arpc4 – Actin-related protein 2/3 complex subunit 4 in Xenopus tropicalis

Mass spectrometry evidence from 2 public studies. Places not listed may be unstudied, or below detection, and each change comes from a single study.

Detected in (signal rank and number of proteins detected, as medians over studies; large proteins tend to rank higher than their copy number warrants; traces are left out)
  toe tip with claw [#280 of 2100 (1 study)]
  toe tip [#420 of 2300 (1 study)]
  back skin [#430 of 2100 (1 study)]
  embryo [#860 of 1900 (1 study)]

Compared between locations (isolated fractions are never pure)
  clawed inner toe tips vs back skin — Xenopus tropicalis — 1.7-fold higher (n=3)